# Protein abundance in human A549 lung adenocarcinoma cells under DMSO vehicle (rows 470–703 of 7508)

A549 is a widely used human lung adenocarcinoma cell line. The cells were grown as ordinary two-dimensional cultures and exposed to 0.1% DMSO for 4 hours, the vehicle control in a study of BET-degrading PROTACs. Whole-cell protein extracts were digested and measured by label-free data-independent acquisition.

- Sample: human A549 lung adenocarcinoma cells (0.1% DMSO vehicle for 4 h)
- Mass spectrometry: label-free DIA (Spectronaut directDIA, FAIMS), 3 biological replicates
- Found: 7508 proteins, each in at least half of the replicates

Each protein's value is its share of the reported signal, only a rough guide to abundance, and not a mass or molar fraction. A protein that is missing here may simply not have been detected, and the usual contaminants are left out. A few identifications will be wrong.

rank	gene	accession	protein	amount (%)
470	HNRNPAB	Q99729	Heterogeneous nuclear ribonucleoprotein A/B	0.033
471	COTL1	Q14019	Coactosin-like protein	0.033
472	COX6C	P09669	Cytochrome c oxidase subunit 6C	0.033
473	SLC2A1	P11166	Solute carrier family 2, facilitated glucose transporter member 1	0.033
474	IMMT	Q16891	MICOS complex subunit MIC60	0.033
475	EIF6	P56537	Eukaryotic translation initiation factor 6	0.032
476	ZC3HAV1	Q7Z2W4	Zinc finger CCCH-type antiviral protein 1	0.032
477	TXNL1	O43396	Thioredoxin-like protein 1	0.032
478	DPYSL3	Q14195	Dihydropyrimidinase-related protein 3	0.032
479	CAND1	Q86VP6	Cullin-associated NEDD8-dissociated protein 1	0.032
480	HNRNPF	P52597	Heterogeneous nuclear ribonucleoprotein F	0.032
481	CD63	P08962	CD63 antigen	0.032
482	CPNE3	O75131	Copine-3	0.032
483	CAP1	Q01518	Adenylyl cyclase-associated protein 1	0.032
484	HACD3	Q9P035	Very-long-chain (3R)-3-hydroxyacyl-CoA dehydratase 3	0.032
485	CMPK1	P30085	UMP-CMP kinase	0.032
486	HNRNPUL2	Q1KMD3	Heterogeneous nuclear ribonucleoprotein U-like protein 2	0.032
487	DARS1	P14868	Aspartate--tRNA ligase, cytoplasmic	0.032
488	MAP1B	P46821	Microtubule-associated protein 1B	0.032
489	HNRNPL	P14866	Heterogeneous nuclear ribonucleoprotein L	0.031
490	SSR4	P51571	Translocon-associated protein subunit delta	0.031
491	WDR1	O75083	WD repeat-containing protein 1	0.031
492	DLST	P36957	Dihydrolipoyllysine-residue succinyltransferase component of 2-oxoglutarate dehydrogenase complex, mitochondrial	0.031
493	TPM1	P09493	Tropomyosin alpha-1 chain	0.031
494	AHSA1	O95433	Activator of 90 kDa heat shock protein ATPase homolog 1	0.031
495	NUTF2	P61970	Nuclear transport factor 2	0.031
496	ADH5	P11766	Alcohol dehydrogenase class-3	0.031
497	MYG1	Q9HB07	MYG1 exonuclease	0.031
498	CD44	P16070	CD44 antigen	0.031
499	ARPC5	O15511	Actin-related protein 2/3 complex subunit 5	0.031
500	RANBP1	P43487	Ran-specific GTPase-activating protein	0.031
501	ATP5PO	P48047	ATP synthase peripheral stalk subunit OSCP, mitochondrial	0.031
502	PCBP1	Q15365	Poly(rC)-binding protein 1	0.031
503	TRAP1	Q12931	Heat shock protein 75 kDa, mitochondrial	0.03
504	RPL26	P61254	Large ribosomal subunit protein uL24	0.03
505	HMGB1	P09429	High mobility group protein B1	0.03
506	AP2B1	P63010	AP-2 complex subunit beta	0.03
507	PHGDH	O43175	D-3-phosphoglycerate dehydrogenase	0.03
508	PSMD8	P48556	26S proteasome non-ATPase regulatory subunit 8	0.03
509	MPG	P29372	DNA-3-methyladenine glycosylase	0.03
510	HPGD	P15428	15-hydroxyprostaglandin dehydrogenase [NAD(+)]	0.03
511	PDIA6	Q15084	Protein disulfide-isomerase A6	0.03
512	STT3A	P46977	Dolichyl-diphosphooligosaccharide--protein glycosyltransferase subunit STT3A	0.03
513	PDHB	P11177	Pyruvate dehydrogenase E1 component subunit beta, mitochondrial	0.03
514	SRP9	P49458	Signal recognition particle 9 kDa protein	0.03
515	CTPS1	P17812	CTP synthase 1	0.03
516	HNRNPH2	P55795	Heterogeneous nuclear ribonucleoprotein H2	0.03
517	DNM2	P50570	Dynamin-2	0.03
518	SERPINB6	P35237	Serpin B6	0.03
519	ARPC2	O15144	Actin-related protein 2/3 complex subunit 2	0.03
520	FEN1	P39748	Flap endonuclease 1	0.03
521	RPL28	P46779	Large ribosomal subunit protein eL28	0.03
522	ALDH3A2	P51648	Aldehyde dehydrogenase family 3 member A2	0.03
523	LARS1	Q9P2J5	Leucine--tRNA ligase, cytoplasmic	0.03
524	SAE1	Q9UBE0	SUMO-activating enzyme subunit 1	0.029
525	HK1	P19367	Hexokinase-1	0.029
526	DDX6	P26196	Probable ATP-dependent RNA helicase DDX6	0.029
527	SUPT16H	Q9Y5B9	FACT complex subunit SPT16	0.029
528	TRUB2	O95900	Pseudouridylate synthase TRUB2, mitochondrial	0.029
529	TBCB	Q99426	Tubulin-folding cofactor B	0.029
530	ME1	P48163	NADP-dependent malic enzyme	0.029
531	DDB1	Q16531	DNA damage-binding protein 1	0.029
532	GTF2I	P78347	General transcription factor II-I	0.029
533	CDC42	P60953	Cell division control protein 42 homolog	0.029
534	PSMB1	P20618	Proteasome subunit beta type-1	0.029
535	EIF3F	O00303	Eukaryotic translation initiation factor 3 subunit F	0.029
536	KIF5B	P33176	Kinesin-1 heavy chain	0.029
537	UQCRC2	P22695	Cytochrome b-c1 complex subunit 2, mitochondrial	0.028
538	POR	P16435	NADPH--cytochrome P450 reductase	0.028
539	YBX3	P16989	Y-box-binding protein 3	0.028
540	VAT1	Q99536	Synaptic vesicle membrane protein VAT-1 homolog	0.028
541	TCEA1	P23193	Transcription elongation factor A protein 1	0.028
542	ATP1A1	P05023	Sodium/potassium-transporting ATPase subunit alpha-1	0.028
543	HP1BP3	Q5SSJ5	Heterochromatin protein 1-binding protein 3	0.028
544	IPO5	O00410	Importin-5	0.028
545	HDGF	P51858	Hepatoma-derived growth factor	0.028
546	CNDP2	Q96KP4	Cytosolic non-specific dipeptidase	0.028
547	GET3	O43681	ATPase GET3	0.028
548	RABL3	Q5HYI8	Rab-like protein 3	0.028
549	AIFM1	O95831	Apoptosis-inducing factor 1, mitochondrial	0.028
550	RAB27B	O00194	Ras-related protein Rab-27B	0.028
551	GCLM	P48507	Glutamate--cysteine ligase regulatory subunit	0.028
552	SNRPA	P09012	U1 small nuclear ribonucleoprotein A	0.028
553	SCP2	P22307	Sterol carrier protein 2	0.028
554	ALDH9A1	P49189	4-trimethylaminobutyraldehyde dehydrogenase	0.028
555	ERO1A	Q96HE7	ERO1-like protein alpha	0.028
556	MYL12B/MYL12A	O14950	Myosin regulatory light chain 12B	0.028
557	PSAP	P07602	Prosaposin	0.028
558	PUF60	Q9UHX1	Poly(U)-binding-splicing factor PUF60	0.028
559	RCC2	Q9P258	Protein RCC2	0.027
560	GSS	P48637	Glutathione synthetase	0.027
561	DLD	P09622	Dihydrolipoyl dehydrogenase, mitochondrial	0.027
562	GSPT1	P15170	Eukaryotic peptide chain release factor GTP-binding subunit ERF3A	0.027
563	BLVRA	P53004	Biliverdin reductase A	0.027
564	RBMX	P38159	RNA-binding motif protein, X chromosome	0.027
565	PSMD4	P55036	26S proteasome non-ATPase regulatory subunit 4	0.027
566	CSRP1	P21291	Cysteine and glycine-rich protein 1	0.027
567	U2SURP	O15042	U2 snRNP-associated SURP motif-containing protein	0.027
568	ARHGAP1	Q07960	Rho GTPase-activating protein 1	0.027
569	ANXA6	P08133	Annexin A6	0.027
570	EIF3A	Q14152	Eukaryotic translation initiation factor 3 subunit A	0.027
571	ALYREF	Q86V81	THO complex subunit 4	0.027
572	FARSB	Q9NSD9	Phenylalanine--tRNA ligase beta subunit	0.027
573	GNB2	P62879	Guanine nucleotide-binding protein G(I)/G(S)/G(T) subunit beta-2	0.027
574	KHSRP	Q92945	Far upstream element-binding protein 2	0.027
575	PFAS	O15067	Phosphoribosylformylglycinamidine synthase	0.027
576	BOLA2	Q9H3K6	BolA-like protein 2	0.027
577	UBA2	Q9UBT2	SUMO-activating enzyme subunit 2	0.027
578	SERBP1	Q8NC51	SERPINE1 mRNA-binding protein 1	0.027
579	BUB3	O43684	Mitotic checkpoint protein BUB3	0.027
580	EIF4G1	Q04637	Eukaryotic translation initiation factor 4 gamma 1	0.026
581	ALDH3B1	P43353	Aldehyde dehydrogenase family 3 member B1	0.026
582	GART	P22102	Trifunctional purine biosynthetic protein adenosine-3	0.026
583	ERP44	Q9BS26	Endoplasmic reticulum resident protein 44	0.026
584	CORO1B	Q9BR76	Coronin-1B	0.026
585	NSDHL	Q15738	Sterol-4-alpha-carboxylate 3-dehydrogenase, decarboxylating	0.026
586	AARS1	P49588	Alanine--tRNA ligase, cytoplasmic	0.026
587	STRAP	Q9Y3F4	Serine-threonine kinase receptor-associated protein	0.026
588	SSBP1	Q04837	Single-stranded DNA-binding protein, mitochondrial	0.026
589	RPL23	P62829	Large ribosomal subunit protein uL14	0.026
590	IFIT2	P09913	Interferon-induced protein with tetratricopeptide repeats 2	0.026
591	COX6B1	P14854	Cytochrome c oxidase subunit 6B1	0.026
592	DNAJA1	P31689	DnaJ homolog subfamily A member 1	0.026
593	ELAVL1	Q15717	ELAV-like protein 1	0.026
594	PDLIM7	Q9NR12	PDZ and LIM domain protein 7	0.026
595	UBA1	P22314	Ubiquitin-like modifier-activating enzyme 1	0.026
596	API5	Q9BZZ5	Apoptosis inhibitor 5	0.026
597	PDLIM5	Q96HC4	PDZ and LIM domain protein 5	0.026
598	MCM3	P25205	DNA replication licensing factor MCM3	0.026
599	CYCS	P99999	Cytochrome c	0.026
600	TMED10	P49755	Transmembrane emp24 domain-containing protein 10	0.026
601	XRN2	Q9H0D6	5'-3' exoribonuclease 2	0.026
602	EIF3E	P60228	Eukaryotic translation initiation factor 3 subunit E	0.026
603	SPR	P35270	Sepiapterin reductase	0.026
604	RALY	Q9UKM9	RNA-binding protein Raly	0.025
605	PSMC4	P43686	26S proteasome regulatory subunit 6B	0.025
606	ST13	P50502	Hsc70-interacting protein	0.025
607	OASL	Q15646	2'-5'-oligoadenylate synthase-like protein	0.025
608	YARS1	P54577	Tyrosine--tRNA ligase, cytoplasmic	0.025
609	CAPZA1	P52907	F-actin-capping protein subunit alpha-1	0.025
610	GFPT1	Q06210	Glutamine--fructose-6-phosphate aminotransferase [isomerizing] 1	0.025
611	LAMP1	P11279	Lysosome-associated membrane glycoprotein 1	0.025
612	CAPRIN1	Q14444	Caprin-1	0.025
613	CYB5R3	P00387	NADH-cytochrome b5 reductase 3	0.025
614	PLIN3	O60664	Perilipin-3	0.025
615	SSB	P05455	Lupus La protein	0.025
616	RPS5	P46782	Small ribosomal subunit protein uS7	0.025
617	SDHB	P21912	Succinate dehydrogenase [ubiquinone] iron-sulfur subunit, mitochondrial	0.025
618	RAB6A	P20340	Ras-related protein Rab-6A	0.025
619	GARS1	P41250	Glycine--tRNA ligase	0.025
620	USP14	P54578	Ubiquitin carboxyl-terminal hydrolase 14	0.025
621	SAFB	Q15424	Scaffold attachment factor B1	0.025
622	NDUFA13	Q9P0J0	NADH dehydrogenase [ubiquinone] 1 alpha subcomplex subunit 13	0.025
623	SEC31A	O94979	Protein transport protein Sec31A	0.025
624	CAP2	P40123	Adenylyl cyclase-associated protein 2	0.025
625	MARS1	P56192	Methionine--tRNA ligase, cytoplasmic	0.025
626	AKR1C2	P52895	Aldo-keto reductase family 1 member C2	0.025
627	PGLS	O95336	6-phosphogluconolactonase	0.025
628	ACO1	P21399	Cytoplasmic aconitate hydratase	0.024
629	RPL21	P46778	Large ribosomal subunit protein eL21	0.024
630	ALDH7A1	P49419	Alpha-aminoadipic semialdehyde dehydrogenase	0.024
631	PLA2G4A	P47712	Cytosolic phospholipase A2	0.024
632	ACSL3	O95573	Fatty acid CoA ligase Acsl3	0.024
633	SNRNP70	P08621	U1 small nuclear ribonucleoprotein 70 kDa	0.024
634	SSRP1	Q08945	FACT complex subunit SSRP1	0.024
635	ACTR1A	P61163	Alpha-centractin	0.024
636	RRM1	P23921	Ribonucleoside-diphosphate reductase large subunit	0.024
637	PSMD12	O00232	26S proteasome non-ATPase regulatory subunit 12	0.024
638	NUCB2	P80303	Nucleobindin-2	0.024
639	RPS29	P62273	Small ribosomal subunit protein uS14	0.024
640	AIMP1	Q12904	Aminoacyl tRNA synthase complex-interacting multifunctional protein 1	0.024
641	TP53I3	Q53FA7	Quinone oxidoreductase PIG3	0.024
642	ALDOC	P09972	Fructose-bisphosphate aldolase C	0.024
643	RUVBL1	Q9Y265	RuvB-like 1	0.024
644	PMM2	O15305	Phosphomannomutase 2	0.024
645	NIBAN2	Q96TA1	Protein Niban 2	0.024
646	RNPEP	Q9H4A4	Aminopeptidase B	0.024
647	ZMPSTE24	O75844	CAAX prenyl protease 1 homolog	0.024
648	TXNDC12	O95881	Thioredoxin domain-containing protein 12	0.024
649	PEBP1	P30086	Phosphatidylethanolamine-binding protein 1	0.024
650	PSMD1	Q99460	26S proteasome non-ATPase regulatory subunit 1	0.024
651	SLC25A24	Q6NUK1	Mitochondrial adenyl nucleotide antiporter SLC25A24	0.024
652	RAB18	Q9NP72	Ras-related protein Rab-18	0.024
653	XPO1	O14980	Exportin-1	0.024
654	PPP1CB	P62140	Serine/threonine-protein phosphatase PP1-beta catalytic subunit	0.024
655	HINT1	P49773	Adenosine 5'-monophosphoramidase HINT1	0.024
656	DEK	P35659	Protein DEK	0.024
657	ACOT1	Q86TX2	Acyl-coenzyme A thioesterase 1	0.024
658	SNRPA1	P09661	U2 small nuclear ribonucleoprotein A'	0.024
659	NDUFV1	P49821	NADH dehydrogenase [ubiquinone] flavoprotein 1, mitochondrial	0.024
660	CAD	P27708	Multifunctional protein CAD	0.023
661	MISP	Q8IVT2	Mitotic interactor and substrate of PLK1	0.023
662	HDLBP	Q00341	Vigilin	0.023
663	SF3B1	O75533	Splicing factor 3B subunit 1	0.023
664	SNRNP200	O75643	U5 small nuclear ribonucleoprotein 200 kDa helicase	0.023
665	ASNS	P08243	Asparagine synthetase [glutamine-hydrolyzing]	0.023
666	MCM2	P49736	DNA replication licensing factor MCM2	0.023
667	COPB1	P53618	Coatomer subunit beta	0.023
668	CTNNB1	P35222	Catenin beta-1	0.023
669	SEPTIN7	Q16181	Septin-7	0.023
670	FMR1	Q06787	Fragile X messenger ribonucleoprotein 1	0.023
671	ACTR3	P61158	Actin-related protein 3	0.023
672	PSMD7	P51665	26S proteasome non-ATPase regulatory subunit 7	0.023
673	AP1B1	Q10567	AP-1 complex subunit beta-1	0.023
674	TUT1	Q9H6E5	Speckle targeted PIP5K1A-regulated poly(A) polymerase	0.023
675	NARS1	O43776	Asparagine--tRNA ligase, cytoplasmic	0.023
676	EIF3K	Q9UBQ5	Eukaryotic translation initiation factor 3 subunit K	0.023
677	OGDH	Q02218	2-oxoglutarate dehydrogenase complex component E1	0.023
678	SARNP	P82979	SAP domain-containing ribonucleoprotein	0.023
679	SFXN1	Q9H9B4	Sideroflexin-1	0.023
680	UQCRFS1	P47985	Cytochrome b-c1 complex subunit Rieske, mitochondrial	0.023
681	NSFL1C	Q9UNZ2	NSFL1 cofactor p47	0.023
682	MCTS1	Q9ULC4	Malignant T-cell-amplified sequence 1	0.023
683	ATL3	Q6DD88	Atlastin-3	0.023
684	PLOD2	O00469	Procollagen-lysine,2-oxoglutarate 5-dioxygenase 2	0.023
685	RBM39	Q14498	RNA-binding protein 39	0.022
686	RPS14	P62263	Small ribosomal subunit protein uS11	0.022
687	RBM14	Q96PK6	RNA-binding protein 14	0.022
688	CHORDC1	Q9UHD1	Cysteine and histidine-rich domain-containing protein 1	0.022
689	MAP4	P27816	Microtubule-associated protein 4	0.022
690	SNX3	O60493	Sorting nexin-3	0.022
691	ITGA2	P17301	Integrin alpha-2	0.022
692	UBE2M	P61081	NEDD8-conjugating enzyme Ubc12	0.022
693	IDH3A	P50213	Isocitrate dehydrogenase [NAD] subunit alpha, mitochondrial	0.022
694	FADS2	O95864	Acyl-CoA 6-desaturase	0.022
695	TBCA	O75347	Tubulin-specific chaperone A	0.022
696	RPL18A	Q02543	Large ribosomal subunit protein eL20	0.022
697	CPNE1	Q99829	Copine-1	0.022
698	VDAC3	Q9Y277	Non-selective voltage-gated ion channel VDAC3	0.022
699	CBX3	Q13185	Chromobox protein homolog 3	0.022
700	HMGCS1	Q01581	Hydroxymethylglutaryl-CoA synthase, cytoplasmic	0.022
701	ARPC1B	O15143	Actin-related protein 2/3 complex subunit 1B	0.022
702	SPCS2	Q15005	Signal peptidase complex subunit 2	0.022
703	SFN	P31947	14-3-3 protein sigma	0.022